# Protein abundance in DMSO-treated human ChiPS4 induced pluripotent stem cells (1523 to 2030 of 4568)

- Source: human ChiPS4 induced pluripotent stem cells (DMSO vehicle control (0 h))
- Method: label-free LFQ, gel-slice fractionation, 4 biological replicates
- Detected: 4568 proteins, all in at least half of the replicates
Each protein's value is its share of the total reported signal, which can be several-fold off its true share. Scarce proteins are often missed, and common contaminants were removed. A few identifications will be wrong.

gene_name,name,amount (ppm)
ACOT13,Acyl-coenzyme A thioesterase 13,72
XPNPEP1,Xaa-Pro aminopeptidase 1,72
MACROH2A1,Core histone macro-H2A.1,72
LAS1L,Ribosomal biogenesis protein LAS1L,71
ADNP,Activity-dependent neuroprotector homeobox protein,71
P4HA1,Prolyl 4-hydroxylase subunit alpha-1,71
URB1,Nucleolar pre-ribosomal-associated protein 1,71
DCPS,m7GpppX diphosphatase,71
ANKRD17,Ankyrin repeat domain-containing protein 17,71
MAN2A1,Alpha-mannosidase 2,71
USP48,Ubiquitin carboxyl-terminal hydrolase 48,71
MAPK14,Mitogen-activated protein kinase 14,71
CSTF2T,Cleavage stimulation factor subunit 2 tau variant,70
HPF1,Histone PARylation factor 1,70
MRPL4,Large ribosomal subunit protein uL4m,70
RDX,Radixin,70
EDF1,Endothelial differentiation-related factor 1,70
TECR,Very-long-chain enoyl-CoA reductase,70
TSNAX,Translin-associated protein X,70
MTA2,Metastasis-associated protein MTA2,70
LSM14B,Protein LSM14 homolog B,70
RFC1,Replication factor C subunit 1,70
MOB1A,MOB kinase activator 1A,70
ERO1A,ERO1-like protein alpha,70
NUCB1,Nucleobindin-1,69
SLC25A1,"Tricarboxylate transport protein, mitochondrial",69
UBE2S,Ubiquitin-conjugating enzyme E2 S,69
PSMG1,Proteasome assembly chaperone 1,69
THOP1,Thimet oligopeptidase,69
NXF1,Nuclear RNA export factor 1,69
RCN3,Reticulocalbin-3,69
CHERP,Calcium homeostasis endoplasmic reticulum protein,69
CXADR,Coxsackievirus and adenovirus receptor,69
PPME1,Protein phosphatase methylesterase 1,69
CYC1,"Cytochrome c1, heme protein, mitochondrial",69
MFF,Mitochondrial fission factor,69
BCAP31,B-cell receptor-associated protein 31,69
UTP14A,U3 small nucleolar RNA-associated protein 14 homolog A,68
CAB39,Calcium-binding protein 39,68
LYPLA1,Acyl-protein thioesterase 1,68
HIBCH,"3-hydroxyisobutyryl-CoA hydrolase, mitochondrial",68
IDE,Insulin-degrading enzyme,68
MRPS9,Small ribosomal subunit protein uS9m,68
CUL4B,Cullin-4B,68
EPN1,Epsin-1,68
SEC13,Protein SEC13 homolog,68
TPP1,Tripeptidyl-peptidase 1,68
CDC123,Translation initiation factor eIF2 assembly protein,68
ZNF462,Zinc finger protein 462,68
RAB1A,Ras-related protein Rab-1A,68
PRPSAP1,Phosphoribosyl pyrophosphate synthase-associated protein 1,68
PGM2L1,"Glucose 1,6-bisphosphate synthase",68
GAPVD1,GTPase-activating protein and VPS9 domain-containing protein 1,68
SRPRA,Signal recognition particle receptor subunit alpha,68
SFXN1,Sideroflexin-1,68
YES1,Tyrosine-protein kinase Yes,68
ALDH16A1,Aldehyde dehydrogenase family 16 member A1,68
DYNLT1,Dynein light chain Tctex-type 1,68
GPD2,"Glycerol-3-phosphate dehydrogenase, mitochondrial",68
NOL11,Nucleolar protein 11,68
DND1,Dead end protein homolog 1,67
KNTC1,Kinetochore-associated protein 1,67
TPM2,Tropomyosin beta chain,67
CCDC124,Coiled-coil domain-containing protein 124,67
SEC22B,Vesicle-trafficking protein SEC22b,67
PBRM1,Protein polybromo-1,67
PPP2R5D,Serine/threonine-protein phosphatase 2A 56 kDa regulatory subunit delta isoform,67
CNN1,Calponin-1,67
ME2,"NAD-dependent malic enzyme, mitochondrial",67
DHX37,Probable ATP-dependent RNA helicase DHX37,67
GTF2F2,General transcription factor IIF subunit 2,67
UBE2C,Ubiquitin-conjugating enzyme E2 C,67
CTR9,RNA polymerase-associated protein CTR9 homolog,67
SWAP70,Switch-associated protein 70,67
H1-10,Histone H1.10,67
PFDN5,Prefoldin subunit 5,67
SEC24A,Protein transport protein Sec24A,67
TXLNA,Alpha-taxilin,67
CHD8,Chromodomain-helicase-DNA-binding protein 8,67
DNAJA3,"DnaJ homolog subfamily A member 3, mitochondrial",67
MTX2,Metaxin-2,67
SART1,U4/U6.U5 tri-snRNP-associated protein 1,67
ANLN,Anillin,67
OTUD6B,Deubiquitinase OTUD6B,67
CHCHD3,MICOS complex subunit MIC19,67
ELOB,Elongin-B,67
GBF1,Golgi-specific brefeldin A-resistance guanine nucleotide exchange factor 1,66
NGDN,Neuroguidin,66
TUBA1C,Tubulin alpha-1C chain,66
GLMN,Glomulin,66
LTN1,E3 ubiquitin-protein ligase listerin,66
KIF23,Kinesin-like protein KIF23,66
MCMBP,Mini-chromosome maintenance complex-binding protein,66
TFG,Protein TFG,66
VAPA,Vesicle-associated membrane protein-associated protein A,66
SUGP2,SURP and G-patch domain-containing protein 2,66
ANAPC1,Anaphase-promoting complex subunit 1,66
SMARCE1,SWI/SNF-related matrix-associated actin-dependent regulator of chromatin subfamily E member 1,66
AK3,"GTP:AMP phosphotransferase AK3, mitochondrial",66
ZMPSTE24,CAAX prenyl protease 1 homolog,66
ARHGEF10,Rho guanine nucleotide exchange factor 10,66
OCIAD2,OCIA domain-containing protein 2,65
CDK11B,cyclin-dependent kinase,65
GAP43,Neuromodulin,65
MRPL13,Large ribosomal subunit protein uL13m,65
SLC25A4,ADP/ATP translocase 1,65
TES,Testin,65
EIF3J,Eukaryotic translation initiation factor 3 subunit J,65
FAH,Fumarylacetoacetase,65
PRPF4,U4/U6 small nuclear ribonucleoprotein Prp4,65
UBE4B,Ubiquitin conjugation factor E4 B,65
DDX20,Probable ATP-dependent RNA helicase DDX20,65
PDCD10,Programmed cell death protein 10,65
CPSF7,Cleavage and polyadenylation specificity factor subunit 7,65
NUDT1,Oxidized purine nucleoside triphosphate hydrolase,64
GNA13,Guanine nucleotide-binding protein subunit alpha-13,64
PRIM1,DNA primase small subunit,64
UPP1,Uridine phosphorylase 1,64
ORC2,Origin recognition complex subunit 2,64
LIG3,DNA ligase 3,64
MANF,Mesencephalic astrocyte-derived neurotrophic factor,64
LRRFIP1,Leucine-rich repeat flightless-interacting protein 1,64
YTHDF3,YTH domain-containing family protein 3,64
SCAF8,SR-related and CTD-associated factor 8,64
ARAP1,"Arf-GAP with Rho-GAP domain, ANK repeat and PH domain-containing protein 1",64
PCNP,PEST proteolytic signal-containing nuclear protein,64
RNF213,E3 ubiquitin-protein ligase RNF213,64
NAXE,NAD(P)H-hydrate epimerase,64
LIMA1,LIM domain and actin-binding protein 1,64
VCAN,Versican core protein,64
NAA10,N-alpha-acetyltransferase 10,64
SLC29A1,Equilibrative nucleoside transporter 1,64
GOLGA4,Golgin subfamily A member 4,63
CLNS1A,Methylosome subunit pICln,63
SEC11A,Signal peptidase complex catalytic subunit SEC11A,63
COPS7B,COP9 signalosome complex subunit 7b,63
CBX5,Chromobox protein homolog 5,63
DDX23,Probable ATP-dependent RNA helicase DDX23,63
ZC3H18,Zinc finger CCCH domain-containing protein 18,63
BCAS2,Pre-mRNA-splicing factor SPF27,63
ENPP1,Ectonucleotide pyrophosphatase/phosphodiesterase family member 1,63
THY1,Thy-1 membrane glycoprotein,63
ERCC6L,DNA excision repair protein ERCC-6-like,63
MRE11,Double-strand break repair protein MRE11,63
EIF2B2,Translation initiation factor eIF2B subunit beta,62
FAM50A,Protein FAM50A,62
GTF3C4,General transcription factor 3C polypeptide 4,62
RBM17,Splicing factor 45,62
KYAT3,Kynurenine--oxoglutarate transaminase 3,62
UBE2D2,Ubiquitin-conjugating enzyme E2 D2,62
SPAG7,Sperm-associated antigen 7,62
NDUFAF7,"Protein arginine methyltransferase NDUFAF7, mitochondrial",62
ITPA,Inosine triphosphate pyrophosphatase,62
CUL2,Cullin-2,62
SEH1L,Nucleoporin SEH1,62
RPAP1,RNA polymerase II-associated protein 1,62
PPP4C,Serine/threonine-protein phosphatase 4 catalytic subunit,62
TRIP10,Cdc42-interacting protein 4,62
DIABLO,Diablo IAP-binding mitochondrial protein,61
ECH1,"Delta(3,5)-Delta(2,4)-dienoyl-CoA isomerase, mitochondrial",61
VPS26A,Vacuolar protein sorting-associated protein 26A,61
MTX1,Metaxin-1,61
NOP16,Nucleolar protein 16,61
LARS2,"Leucine--tRNA ligase, mitochondrial",61
RSF1,Remodeling and spacing factor 1,61
NUP88,Nuclear pore complex protein Nup88,61
MAD2L1,Mitotic spindle assembly checkpoint protein MAD2A,61
ZMYND8,Zinc finger MYND-type containing 8,61
BANF1,Barrier-to-autointegration factor,61
TOMM34,Mitochondrial import receptor subunit TOM34,61
FBXO22,F-box only protein 22,61
NAA25,"N-alpha-acetyltransferase 25, NatB auxiliary subunit",61
MRTO4,mRNA turnover protein 4 homolog,61
MFGE8,Lactadherin,61
PCM1,Pericentriolar material 1 protein,61
BUD23,18S rRNA (guanine-N(7))-methyltransferase,60
LAMTOR1,Ragulator complex protein LAMTOR1,60
BID,BH3-interacting domain death agonist,60
AP1M1,AP-1 complex subunit mu-1,60
CPD,Carboxypeptidase D,60
EIF2B4,Translation initiation factor eIF2B subunit delta,60
RECQL,ATP-dependent DNA helicase Q1,60
UFD1,Ubiquitin recognition factor in ER-associated degradation protein 1,60
STXBP2,Syntaxin-binding protein 2,60
RPRD1B,Regulation of nuclear pre-mRNA domain-containing protein 1B,60
RPAP3,RNA polymerase II-associated protein 3,60
NOL9,Polynucleotide 5'-hydroxyl-kinase NOL9,60
DNTTIP2,Deoxynucleotidyltransferase terminal-interacting protein 2,60
CARMIL1,F-actin-uncapping protein LRRC16A,60
AACS,Acetoacetyl-CoA synthetase,60
CCDC6,Coiled-coil domain-containing protein 6,60
GPX1,Glutathione peroxidase 1,59
NDUFV1,"NADH dehydrogenase [ubiquinone] flavoprotein 1, mitochondrial",59
MRPL21,Large ribosomal subunit protein bL21m,59
POLD2,DNA polymerase delta subunit 2,59
MPHOSPH10,U3 small nucleolar ribonucleoprotein protein MPP10,59
CYB5B,Cytochrome b5 type B,59
OXSR1,Serine/threonine-protein kinase OSR1,59
GIT1,ARF GTPase-activating protein GIT1,59
NUFIP2,FMR1-interacting protein NUFIP2,59
MRI1,Methylthioribose-1-phosphate isomerase,59
PDCD5,Programmed cell death protein 5,59
PCYOX1,Prenylcysteine oxidase 1,59
SYAP1,Synapse-associated protein 1,59
COPS5,COP9 signalosome complex subunit 5,59
QDPR,Dihydropteridine reductase,59
UBE2M,NEDD8-conjugating enzyme Ubc12,59
GMPPA,Mannose-1-phosphate guanylyltransferase regulatory subunit alpha,58
THOC6,THO complex subunit 6,58
CRTAP,Cartilage-associated protein,58
P3H1,Prolyl 3-hydroxylase 1,58
SMARCAD1,SWI/SNF-related matrix-associated actin-dependent regulator of chromatin subfamily A containing DEAD/H box 1,58
FAM98A,Protein FAM98A,58
SMARCB1,SWI/SNF-related matrix-associated actin-dependent regulator of chromatin subfamily B member 1,58
TRIP6,Thyroid receptor-interacting protein 6,58
ECHS1,"Enoyl-CoA hydratase, mitochondrial",58
ANXA4,Annexin A4,58
CPT2,"Carnitine O-palmitoyltransferase 2, mitochondrial",58
EMG1,Ribosomal RNA small subunit methyltransferase NEP1,58
POLR2E,"DNA-directed RNA polymerases I, II, and III subunit RPABC1",58
DIDO1,Death-inducer obliterator 1,58
SRPRB,Signal recognition particle receptor subunit beta,58
WBP11,WW domain-binding protein 11,58
SH3GLB1,Endophilin-B1,58
CELF1,CUGBP Elav-like family member 1,58
SMARCD1,SWI/SNF-related matrix-associated actin-dependent regulator of chromatin subfamily D member 1,58
UTP4,U3 small nucleolar RNA-associated protein 4 homolog,58
GFPT2,Glutamine--fructose-6-phosphate aminotransferase [isomerizing] 2,58
NRBP1,Nuclear receptor-binding protein,58
EXOSC10,Exosome complex component 10,57
NME1,Nucleoside diphosphate kinase A,57
AKR7A2,Aflatoxin B1 aldehyde reductase member 2,57
PNPLA6,Patatin-like phospholipase domain-containing protein 6,57
CYP51A1,Lanosterol 14-alpha demethylase,57
ELP2,Elongator complex protein 2,57
PRKCI,Protein kinase C iota type,57
HLTF,Helicase-like transcription factor,57
RCL1,RNA 3'-terminal phosphate cyclase-like protein,57
MIA3,Transport and Golgi organization protein 1 homolog,57
TSR1,Pre-rRNA-processing protein TSR1 homolog,57
PPIH,Peptidyl-prolyl cis-trans isomerase H,57
CLPTM1,Putative lipid scramblase CLPTM1,57
FKBP5,Peptidyl-prolyl cis-trans isomerase FKBP5,57
MDP1,Magnesium-dependent phosphatase 1,56
DNAJC11,DnaJ homolog subfamily C member 11,56
CHD1,Chromodomain-helicase-DNA-binding protein 1,56
PFN2,Profilin,56
WDR33,pre-mRNA 3' end processing protein WDR33,56
PLS1,Plastin-1,56
PPP2R1B,Serine/threonine-protein phosphatase 2A 65 kDa regulatory subunit A beta isoform,56
ERLIN1,Erlin-1,56
SNAP23,Synaptosomal-associated protein 23,56
FAF2,FAS-associated factor 2,56
BROX,BRO1 domain-containing protein BROX,56
EXOSC3,Exosome complex component RRP40,56
SDF4,45 kDa calcium-binding protein,56
MRPS35,Small ribosomal subunit protein mS35,56
APP,Amyloid-beta precursor protein,56
DDX56,Probable ATP-dependent RNA helicase DDX56,55
DAD1,Dolichyl-diphosphooligosaccharide--protein glycosyltransferase subunit DAD1,55
ITGA6,Integrin alpha-6,55
DIMT1,Dimethyladenosine transferase,55
VPS29,Vacuolar protein sorting-associated protein 29,55
VBP1,Prefoldin subunit 3,55
MRPS34,Small ribosomal subunit protein mS34,55
FNBP1L,Formin-binding protein 1-like,55
MRPL50,Large ribosomal subunit protein mL50,55
MTOR,Serine/threonine-protein kinase mTOR,55
SF3B4,Splicing factor 3B subunit 4,55
SKIC2,Superkiller complex protein 2,55
HDGFL2,Hepatoma-derived growth factor-related protein 2,55
DHPS,Deoxyhypusine synthase,55
EMC2,ER membrane protein complex subunit 2,55
CIT,Citron Rho-interacting kinase,55
GTF2F1,General transcription factor IIF subunit 1,55
LARP4,La-related protein 4,55
IMP3,U3 small nucleolar ribonucleoprotein protein IMP3,55
GALK1,Galactokinase,55
PDCD6,Programmed cell death protein 6,54
NTPCR,Cancer-related nucleoside-triphosphatase,54
POLR3A,DNA-directed RNA polymerase III subunit RPC1,54
CDK7,Cyclin-dependent kinase 7,54
PSAP,Prosaposin,54
SNX3,Sorting nexin-3,54
GNAI3,Guanine nucleotide-binding protein G(i) subunit alpha-3,54
SEPTIN6,Septin-6,54
KNOP1,Lysine-rich nucleolar protein 1,54
ATF7IP,Activating transcription factor 7-interacting protein 1,54
DDX3Y,ATP-dependent RNA helicase DDX3Y,54
UFL1,E3 UFM1-protein ligase 1,54
TRIM25,E3 ubiquitin/ISG15 ligase TRIM25,54
VPS4B,Vacuolar protein sorting-associated protein 4B,54
MYH14,Myosin-14,54
DNAJC13,DnaJ homolog subfamily C member 13,54
IRF3,Interferon regulatory factor 3,54
DCAF13,DDB1- and CUL4-associated factor 13,54
TM9SF3,Transmembrane 9 superfamily member 3,53
HIBADH,"3-hydroxyisobutyrate dehydrogenase, mitochondrial",53
VIRMA,Protein virilizer homolog,53
EIF4G3,Eukaryotic translation initiation factor 4 gamma 3,53
PIK3R4,Phosphoinositide 3-kinase regulatory subunit 4,53
MRPS31,Small ribosomal subunit protein mS31,53
B4DLN1,Mitochondrial dicarboxylate carrier,53
MTCH1,Mitochondrial carrier homolog 1,53
SMARCA1,SWI/SNF-related matrix-associated actin-dependent regulator of chromatin subfamily A member 1,53
YKT6,Synaptobrevin homolog YKT6,53
NUP54,Nucleoporin p54,53
ACY1,Aminoacylase-1,53
RBPMS2,RNA-binding protein with multiple splicing 2,53
RNH1,Ribonuclease inhibitor,53
MARCKSL1,MARCKS-related protein,53
NTMT1,N-terminal Xaa-Pro-Lys N-methyltransferase 1,53
AGO2,Protein argonaute-2,53
ITPK1,Inositol-tetrakisphosphate 1-kinase,53
ORC5,Origin recognition complex subunit 5,53
PTGES3,Prostaglandin E synthase 3,53
PRPF3,U4/U6 small nuclear ribonucleoprotein Prp3,53
CWC15,Spliceosome-associated protein CWC15 homolog,53
GTF2E1,General transcription factor IIE subunit 1,53
MTPN,Myotrophin,53
CSTF2,Cleavage stimulation factor subunit 2,53
NUP37,Nucleoporin Nup37,52
F11R,Junctional adhesion molecule A,52
TP53BP1,TP53-binding protein 1,52
SMNDC1,Survival of motor neuron-related-splicing factor 30,52
SUMF2,Inactive C-alpha-formylglycine-generating enzyme 2,52
KRAS,GTPase KRas,52
ROCK1,Rho-associated protein kinase 1,52
TTC1,Tetratricopeptide repeat protein 1,52
RNMT,mRNA cap guanine-N(7) methyltransferase,52
TM9SF2,Transmembrane 9 superfamily member 2,52
RTN3,Reticulon-3,52
GSN,Gelsolin,52
LPP,Lipoma-preferred partner,52
CRK,Adapter molecule crk,52
MORC2,ATPase MORC2,52
NUP43,Nucleoporin Nup43,52
SKIC3,Superkiller complex protein 3,52
FIP1L1,Pre-mRNA 3'-end-processing factor FIP1,52
BPNT1,"3'(2'),5'-bisphosphate nucleotidase 1",52
TSG101,Tumor susceptibility gene 101 protein,52
AASDHPPT,L-aminoadipate-semialdehyde dehydrogenase-phosphopantetheinyl transferase,52
TXNDC12,Thioredoxin domain-containing protein 12,52
ARHGEF2,Rho guanine nucleotide exchange factor 2,52
PTPN11,Tyrosine-protein phosphatase non-receptor type 11,52
HLA-A,"HLA class I histocompatibility antigen, A alpha chain",52
CECR2,Chromatin remodeling regulator CECR2,51
MYO1E,Unconventional myosin-Ie,51
RBM26,RNA-binding protein 26,51
NUP85,Nuclear pore complex protein Nup85,51
NOP53,Ribosome biogenesis protein NOP53,51
CPVL,Probable serine carboxypeptidase CPVL,51
MCU,"Calcium uniporter protein, mitochondrial",51
NPLOC4,Nuclear protein localization protein 4 homolog,51
PSPH,Phosphoserine phosphatase,51
L2HGDH,"L-2-hydroxyglutarate dehydrogenase, mitochondrial",51
NIF3L1,NIF3-like protein 1,51
DDI2,Protein DDI1 homolog 2,51
HMGA1,High mobility group protein HMG-I/HMG-Y,51
RBM28,RNA-binding protein 28,51
MYO18A,Unconventional myosin-XVIIIa,51
SEPTIN10,Septin-10,51
NSUN5,28S rRNA (cytosine-C(5))-methyltransferase,51
HMOX1,Heme oxygenase 1,51
LRWD1,Leucine-rich repeat and WD repeat-containing protein 1,51
DST,Dystonin,51
NT5DC2,5'-nucleotidase domain-containing protein 2,51
RRP15,RRP15-like protein,51
PRIM2,DNA primase large subunit,50
DCAF7,DDB1- and CUL4-associated factor 7,50
CTNNBL1,Beta-catenin-like protein 1,50
HBS1L,HBS1-like protein,50
SF3B6,Splicing factor 3B subunit 6,50
CPT1A,"Carnitine O-palmitoyltransferase 1, liver isoform",50
GALNT7,N-acetylgalactosaminyltransferase 7,50
WDR75,WD repeat-containing protein 75,50
UTP6,U3 small nucleolar RNA-associated protein 6 homolog,50
UTP3,Something about silencing protein 10,50
PELO,Protein pelota homolog,50
HSPA14,Heat shock 70 kDa protein 14,50
ATP6V1D,V-type proton ATPase subunit D,50
ZNF326,DBIRD complex subunit ZNF326,50
AGFG1,Arf-GAP domain and FG repeat-containing protein 1,50
AATF,Protein AATF,50
FOXRED1,FAD-dependent oxidoreductase domain-containing protein 1,50
GNAQ,Guanine nucleotide-binding protein G(q) subunit alpha,50
ATXN2,Ataxin-2,50
M6PR,Cation-dependent mannose-6-phosphate receptor,50
NUP62,Nuclear pore glycoprotein p62,50
RPA2,Replication protein A 32 kDa subunit,49
PRKRA,Interferon-inducible double-stranded RNA-dependent protein kinase activator A,49
NCAPH,Condensin complex subunit 2,49
MOV10,Helicase MOV-10,49
LAMA5,Laminin subunit alpha-5,49
ATP6V1G1,V-type proton ATPase subunit G 1,49
POLR1E,DNA-directed RNA polymerase I subunit RPA49,49
UNG,Uracil-DNA glycosylase,49
DTYMK,Thymidylate kinase,49
GDI1,Rab GDP dissociation inhibitor alpha,49
NFS1,Cysteine desulfurase,49
DDX10,Probable ATP-dependent RNA helicase DDX10,49
YME1L1,ATP-dependent zinc metalloprotease YME1L1,49
ARFGAP2,ADP-ribosylation factor GTPase-activating protein 2,49
ELOC,Elongin-C,49
WNK1,Serine/threonine-protein kinase WNK1,49
PIPOX,Peroxisomal sarcosine oxidase,49
MESD,LRP chaperone MESD,49
PARD6B,Partitioning defective 6 homolog beta,49
DLGAP5,Disks large-associated protein 5,49
NOP9,Nucleolar protein 9,49
TKFC,Triokinase/FMN cyclase,49
CLASP2,CLIP-associating protein 1,49
RAB13,Ras-related protein Rab-13,49
SURF6,Surfeit locus protein 6,49
DHCR24,Delta(24)-sterol reductase,48
SPOUT1,28S rRNA (uridine-N(3))-methyltransferase,48
SPATS2L,SPATS2-like protein,48
CMPK1,UMP-CMP kinase,48
SF3A2,Splicing factor 3A subunit 2,48
CDC42BPB,Serine/threonine-protein kinase MRCK beta,48
PFDN1,Prefoldin subunit 1,48
RHOT2,Mitochondrial Rho GTPase 2,48
TOMM20,Mitochondrial import receptor subunit TOM20 homolog,48
NACC1,Nucleus accumbens-associated protein 1,48
GGH,Gamma-glutamyl hydrolase,48
ZC3H14,Zinc finger CCCH domain-containing protein 14,48
SCO1,"Protein SCO1 homolog, mitochondrial",48
YTHDC1,YTH domain-containing protein 1,48
CTPS2,CTP synthase 2,48
CHMP4B,Charged multivesicular body protein 4b,48
TRIM33,E3 ubiquitin-protein ligase TRIM33,48
MSH3,DNA mismatch repair protein Msh3,48
TBC1D4,TBC1 domain family member 4,48
UCHL5,Ubiquitin carboxyl-terminal hydrolase isozyme L5,48
ANK3,Ankyrin-3,48
NDUFA13,NADH dehydrogenase [ubiquinone] 1 alpha subcomplex subunit 13,47
S100A11,Protein S100-A11,47
SERPINB5,Serpin B5,47
ATL2,Atlastin-2,47
FAM98B,Protein FAM98B,47
EXOSC4,Exosome complex component RRP41,47
PDCD2L,Programmed cell death protein 2-like,47
ASF1A,Histone chaperone ASF1A,47
KIFC1,Kinesin-like protein KIFC1,47
MTA3,Metastasis-associated protein MTA3,47
WASHC5,WASH complex subunit 5,47
NCSTN,Nicastrin,47
ARHGAP8,Rho GTPase-activating protein 8,47
TWF1,Twinfilin-1,47
RPS27L,Ribosomal protein eS27-like,47
KIF22,Kinesin-like protein KIF22,47
BTAF1,TATA-binding protein-associated factor 172,46
GLB1,Beta-galactosidase,46
PFDN2,Prefoldin subunit 2,46
TMEM214,Transmembrane protein 214,46
GULP1,PTB domain-containing engulfment adapter protein 1,46
NDUFB10,NADH dehydrogenase [ubiquinone] 1 beta subcomplex subunit 10,46
PYCARD,Apoptosis-associated speck-like protein containing a CARD,46
DYNLRB1/DYNLRB2,Dynein light chain roadblock-type 1,46
PPP6R3,Serine/threonine-protein phosphatase 6 regulatory subunit 3,46
MYO5A,Unconventional myosin-Va,46
PARN,Poly(A)-specific ribonuclease PARN,46
MRPL17,Large ribosomal subunit protein bL17m,46
CNOT11,CCR4-NOT transcription complex subunit 11,46
SLK,STE20-like serine/threonine-protein kinase,46
RTF1,RNA polymerase-associated protein RTF1 homolog,46
MRPL28,Large ribosomal subunit protein bL28m,46
DPF2,Zinc finger protein ubi-d4,46
CERT1,Ceramide transfer protein,46
CA2,Carbonic anhydrase 2,45
RAD21,Double-strand-break repair protein rad21 homolog,45
SERPINB1,Leukocyte elastase inhibitor,45
LIN7C,Protein lin-7 homolog C,45
MRPL11,Large ribosomal subunit protein uL11m,45
SPARC,SPARC,45
NIBAN2,Protein Niban 2,45
DHCR7,7-dehydrocholesterol reductase,45
SMARCD2,SWI/SNF-related matrix-associated actin-dependent regulator of chromatin subfamily D member 2,45
SURF4,Surfeit locus protein 4,45
ECI1,"Enoyl-CoA delta isomerase 1, mitochondrial",45
RBM34,RNA-binding protein 34,45
NDRG3,Protein NDRG3,45
MRPS23,Small ribosomal subunit protein mS23,45
ARPC5L,Actin-related protein 2/3 complex subunit 5-like protein,45
RBM15,RNA-binding protein 15,45
MAP2K4,Dual specificity mitogen-activated protein kinase kinase 4,45
MAD2L2,Mitotic spindle assembly checkpoint protein MAD2B,45
PHF3,PHD finger protein 3,45
SLC7A3,Cationic amino acid transporter 3,45
NLE1,Notchless protein homolog 1,45
MYDGF,Myeloid-derived growth factor,44
DTD1,D-aminoacyl-tRNA deacylase 1,44
MRPL45,Large ribosomal subunit protein mL45,44
NIT2,Omega-amidase NIT2,44
PTRHD1,Putative peptidyl-tRNA hydrolase PTRHD1,44
STOM,Stomatin,44
SEMA6A,Semaphorin-6A,44
DHX38,Pre-mRNA-splicing factor ATP-dependent RNA helicase PRP16,44
VRTN,Vertnin,44
JMJD1C,Probable JmjC domain-containing histone demethylation protein 2C,44
POFUT1,GDP-fucose protein O-fucosyltransferase 1,44
SNX27,Sorting nexin-27,44
LSM4,U6 snRNA-associated Sm-like protein LSm4,44
DICER1,Endoribonuclease Dicer,44
GORASP2,Golgi reassembly-stacking protein 2,44
PTCD3,Small ribosomal subunit protein mS39,44
SEC16A,Protein transport protein Sec16A,44
DCTPP1,dCTP pyrophosphatase 1,44